**A0A0D9SDA4, RRM domain-containing protein in Chlorocebus sabaeus**

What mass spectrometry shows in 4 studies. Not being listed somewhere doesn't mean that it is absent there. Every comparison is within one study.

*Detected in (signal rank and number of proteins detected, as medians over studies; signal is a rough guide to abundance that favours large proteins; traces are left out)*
COS-7 cells [no. 300 of 7900 (1 study)]
Vero E6 cells (Chlorocebus sabaeus with Severe acute respiratory syndrome coronavirus 2) [no. 1200 of 4400 (3 studies, 730 to 1900)]
Vero E6 cells [no. 2100 of 6100 (1 study)]